VARS2 – Valine--tRNA ligase, mitochondrial, Homo sapiens (entries 1 to 172 of 345)

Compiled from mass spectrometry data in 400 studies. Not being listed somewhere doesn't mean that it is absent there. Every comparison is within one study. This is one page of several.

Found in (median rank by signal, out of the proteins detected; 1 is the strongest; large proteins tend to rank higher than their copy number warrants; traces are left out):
RC-K8 cells | rank 530 of 7800 (1 study)
IGROV1 cells | rank 610 of 5200 (1 study)
SW1990 cells | rank 960 of 7000 (1 study)
UPMM3 cells | rank 910 of 3200 (1 study)
D283 Med cells | rank 1800 of 9600 (1 study)
SK-BR-3 cells | rank 1400 of 5600 (1 study)
patient-derived tumoroids | rank 1600 of 6600 (1 study)
induced hepatocytes | rank 1600 of 5900 (1 study)
GSC456 glioblastoma stem cells | rank 1700 of 7000 (1 study)
OVSAHO cells | rank 1400 of 5000 (1 study)
SNU-C5 cells (Homo sapiens with Escherichia coli) | rank 2100 of 9100 (1 study)
kidney tubulointerstitium | rank 1800 of 6800 (1 study)
SNU-C5 cells | rank 2100 of 8000 (1 study)
LNCaP AI cells | rank 1900 of 6700 (1 study)
JHOC-5 cells | rank 2000 of 6900 (2 studies, 1400 to 2500)
proximal tubular epithelial cells | rank 1900 of 6400 (1 study)
mammary xenograft tumor (Homo sapiens with Mus musculus) | rank 2200 of 8100 (1 study)
293T cells | rank 2100 of 7600 (1 study)
293T cells (Homo sapiens with Severe acute respiratory syndrome coronavirus 2) | rank 2200 of 7600 (1 study)
OCI-Ly1 cells | rank 2300 of 7900 (1 study)
kidney cortex | rank 2000 of 6200 (1 study)
endothelial colony forming cells | rank 2400 of 8300 (1 study)
UPMM2 cells | rank 1400 of 3000 (1 study)
LS180 cells | rank 2800 of 11000 (1 study)
NCI-H929 cells | rank 2500 of 8500 (1 study)
lymphoma cell lines | rank 2600 of 9100 (1 study)
KG-1 cells | rank 2200 of 6000 (1 study)
cerebral organoids | rank 2500 of 7500 (3 studies, 1100 to 3300)
LNCaP cells | rank 2300 of 6100 (6 studies, 800 to 3400)
hepatocytes | rank 2000 of 4600 (4 studies, 1600 to 2300)
PEO1 cells | rank 2300 of 6300 (1 study)
MDA-MB-435 cells | rank 1300 of 2000 (1 study)
T cells | rank 2000 of 4400 (1 study)
kidney | rank 2200 of 5400 (2 studies, 1800 to 2600)
SK-MEL-28 cells | rank 3100 of 11000 (1 study)
GP2d cells | rank 2400 of 6200 (1 study)
NCI-H2030 cells | rank 2300 of 5600 (2 studies, 1800 to 2800)
BT-20 cells | rank 2800 of 8100 (1 study)
TEX cells | rank 2600 of 6800 (1 study)
HepG2 cells | rank 2400 of 6200 (19 studies, middle half 2000 to 2800)
HEK293T cells (Homo sapiens with Severe acute respiratory syndrome coronavirus 2) | rank 2300 of 5200 (1 study)
OV231 cells | rank 2700 of 7200 (1 study)
bone marrow mesenchymal stem cells | rank 2700 of 7100 (1 study)
T2 cells | rank 2200 of 4700 (1 study)
enteroids | rank 2500 of 6300 (1 study)
Huh7 cells (Homo sapiens with Severe acute respiratory syndrome coronavirus 2) | rank 2800 of 7600 (1 study)
EOL-1 cells | rank 2500 of 5900 (1 study)
N/TERT-1 keratinocytes | rank 2700 of 6900 (1 study)
iPSC-derived cardiomyocytes | rank 3400 of 11000 (1 study)
bladder cancer cell lines | rank 2300 of 4900 (1 study)
OMM2.3 cells | rank 1900 of 3300 (1 study)
cultured cancer cells | rank 3000 of 8300 (1 study)
Jurkat cells | rank 2900 of 7500 (9 studies, middle half 2500 to 3300)
2-cell embryo | rank 2600 of 6100 (1 study)
MDA-MB-468 cells | rank 2800 of 6700 (3 studies, 2300 to 3100)
HepAD38 cells | rank 2200 of 4400 (1 study)
Caco-2 cells (Homo sapiens with Severe acute respiratory syndrome coronavirus 2) | rank 2900 of 7400 (1 study)
giant cell tumor of bone cells | rank 2900 of 7000 (1 study)
1321N1 cells | rank 3600 of 11000 (1 study)
pancreas | rank 2500 of 5500 (2 studies, 2500 to 2600)
A549 cells (Homo sapiens with Influenza A virus) | rank 3200 of 8600 (1 study)
HT-1080 cells | rank 3200 of 8500 (2 studies, 3000 to 3400)
U-937 cells | rank 2700 of 6100 (4 studies, 1700 to 3800)
Caco-2 cells | rank 2800 of 6300 (2 studies, 2700 to 2900)
kidney tubules | rank 2500 of 5000 (1 study)
T-REx-293 cells | rank 3400 of 8900 (1 study)
TT cells | rank 3200 of 8100 (1 study)
UM-UC-3 cells | rank 2600 of 5200 (1 study)
JJN-3 cells | rank 3300 of 8400 (1 study)
cultured breast cell line | rank 3000 of 6900 (1 study)
osteosarcoma cells | rank 3000 of 7100 (1 study)
A673 cells | rank 2900 of 6300 (1 study)
SD-1 cells | rank 2700 of 5700 (1 study)
KG-1a cells | rank 2900 of 6000 (1 study)
iPSC-derived astrocytes | rank 2900 of 6000 (2 studies, 2200 to 3500)
H441 cells | rank 3300 of 7700 (2 studies, 1500 to 5000)
U2OS cells | rank 3000 of 6700 (11 studies, middle half 2700 to 3200)
differentiated neural progenitor cells | rank 2900 of 5900 (1 study)
COR-L24 cells | rank 3500 of 8500 (1 study)
esophagus | rank 2900 of 6000 (1 study)
RKO cells | rank 3100 of 7000 (5 studies, 2300 to 4400)
Calu-3 cells | rank 3300 of 7400 (2 studies, 2300 to 4300)
jejunal enteroids | rank 3100 of 6700 (1 study)
Huh7 cells | rank 3300 of 7600 (5 studies, 2300 to 6800)
QBI-293 cells | rank 3200 of 7000 (1 study)
germinal vesicle oocytes | rank 2900 of 6000 (1 study)
OCI-AML2 cells | rank 2500 of 4400 (2 studies, 1600 to 3400)
Calu-3 cells (Homo sapiens with Severe acute respiratory syndrome coronavirus 2) | rank 3300 of 7400 (3 studies, 2400 to 4400)
A549 cells (Homo sapiens with Simian adenovirus Y25 with Severe acute respiratory syndrome coronavirus 2) | rank 3100 of 6400 (1 study)
ERα-CALUX cells | rank 2600 of 4700 (1 study)
OCI-AML5 cells | rank 3000 of 5900 (1 study)
hepatocyte spheroids | rank 2300 of 3700 (1 study)
Ishikawa cells | rank 3200 of 6800 (1 study)
SW48 cells | rank 2300 of 3400 (1 study)
SU.86.86 cells | rank 3500 of 7900 (1 study)
A2780 cells | rank 3100 of 6100 (2 studies, 1400 to 4700)
KBM-7 cells | rank 3400 of 7500 (1 study)
SK-N-BE(2) cells | rank 3200 of 6600 (2 studies, 3100 to 3300)
valve interstitial cells | rank 3400 of 7600 (1 study)
renal proximal tubular epithelial cells | rank 3400 of 7500 (1 study)
kidney tubular epithelial cells | rank 3800 of 9200 (1 study)
iPSC-derived neurons | rank 3400 of 7500 (4 studies, 630 to 5300)
renal proximal tubular epithelial cells (Homo sapiens with BK polyomavirus) | rank 3500 of 7500 (1 study)
HEK293 cells | rank 3400 of 7100 (30 studies, middle half 2600 to 4300)
jejunal enterocytes | rank 3100 of 6200 (1 study)
colorectal cancer organoids | rank 3200 of 6300 (2 studies, 3100 to 3300)
CaOV3 cells | rank 2900 of 5000 (1 study)
MNT-1 cells | rank 3100 of 5800 (2 studies, 2200 to 4000)
NCI-H660 cells | rank 3900 of 9500 (1 study)
midbrain organoids | rank 3200 of 6300 (1 study)
WM239A cells | rank 3400 of 7200 (1 study)
22Rv1 cells | rank 3300 of 6700 (3 studies, 1200 to 3900)
Ramos cells | rank 3300 of 6600 (3 studies, 2700 to 4200)
CD4+ T cells | rank 3600 of 7700 (2 studies, 2600 to 4600)
osteoblasts | rank 3400 of 7100 (1 study)
induced pluripotent stem cells | rank 3600 of 7800 (10 studies, middle half 2100 to 4300)
MEL202 R625G-DEG cells | rank 3700 of 7900 (1 study)
LGG275 astrocytoma cells | rank 3000 of 5300 (1 study)
prefrontal cortex | rank 3800 of 8500 (1 study)
induced neurons | rank 3600 of 7600 (3 studies, 3300 to 3900)
KYSE-270 cells | rank 3800 of 8300 (1 study)
A375 cells | rank 3500 of 7100 (2 studies, 2600 to 4400)
MOLT-4 cells | rank 3300 of 6100 (1 study)
organotypic epidermis | rank 3400 of 6700 (1 study)
intestinal epithelial cell monolayers | rank 3100 of 5500 (1 study)
HCT-15 cells | rank 3100 of 5400 (1 study)
melanoma | rank 3600 of 7300 (1 study)
RS4;11 cells | rank 3200 of 5800 (1 study)
MM.1S cells | rank 3300 of 5900 (3 studies, 3100 to 3600)
HBEC3-KT cells | rank 2900 of 4600 (1 study)
prostate cancer organoids | rank 3600 of 7100 (1 study)
SKM-1 cells | rank 3300 of 6000 (1 study)
BT-474 cells | rank 3800 of 7700 (2 studies, 3100 to 4400)
PC-3 cells | rank 3700 of 7500 (3 studies, 1000 to 4100)
HEK293T cells | rank 3600 of 6700 (18 studies, middle half 2900 to 3900)
bone marrow plasma cells | rank 3000 of 4900 (2 studies, 2100 to 4000)
jejunal mucosa | rank 3500 of 6400 (1 study)
BT40 cells | rank 3000 of 4600 (1 study)
MOLM-13 cells | rank 3500 of 6600 (2 studies, 2100 to 5000)
ovarian clear cell carcinoma cells | rank 3400 of 6100 (1 study)
U1 cells (Homo sapiens with Human immunodeficiency virus 1) | rank 3500 of 6400 (1 study)
EBC-1 cells | rank 3700 of 7100 (1 study)
liver | rank 3200 of 5300 (7 studies, 1600 to 4600)
heart left ventricle | rank 3600 of 6800 (2 studies, 3600 to 3700)
mesenchymal stem cells | rank 3800 of 7200 (2 studies, 3000 to 4600)
SCC13 cells | rank 2900 of 4400 (1 study)
MCF10A cells | rank 3800 of 7200 (5 studies, 2600 to 5000)
Hs 578T cells | rank 3400 of 5600 (2 studies, 3100 to 3600)
HAP1 cells | rank 3800 of 7100 (10 studies, middle half 3100 to 4400)
LS1034 cells | rank 4000 of 7900 (1 study)
breast tumor | rank 3400 of 5700 (2 studies, 3100 to 3800)
cortical organoids | rank 3200 of 4800 (1 study)
K562 cells | rank 3800 of 6900 (17 studies, middle half 3300 to 4000)
JeKo-1 cells | rank 3400 of 5500 (1 study)
hTERT RPE-1 cells | rank 3800 of 7100 (1 study)
SIG-M5 cells | rank 3500 of 5800 (1 study)
OV81.2 cells | rank 3900 of 7200 (1 study)
AML cells | rank 3700 of 6300 (2 studies, 3400 to 3900)
H460 cells | rank 3700 of 6500 (1 study)
MCF7 and T47D cells | rank 4000 of 7400 (1 study)
CD8+ CAR-T cells | rank 3700 of 6400 (1 study)
iPSC-derived neural cells | rank 4200 of 8300 (1 study)
MCF-7 cells | rank 3900 of 7000 (12 studies, middle half 2900 to 4300)
prostate cancer cells | rank 4600 of 9600 (1 study)
liver spheroids | rank 3600 of 5900 (1 study)
urothelial cells | rank 4100 of 7500 (1 study)
MDA-MB-231 cells | rank 3900 of 6600 (5 studies, 2500 to 6300)
T47D cells | rank 3600 of 5700 (2 studies, 3200 to 4000)
iPSC-derived dopaminergic neurons | rank 4400 of 8800 (1 study)
PL-21 cells | rank 3600 of 5700 (1 study)
HL-60 cells | rank 3600 of 5700 (3 studies, 2500 to 3900)
NB1 cells | rank 4400 of 8300 (2 studies, 3800 to 5000)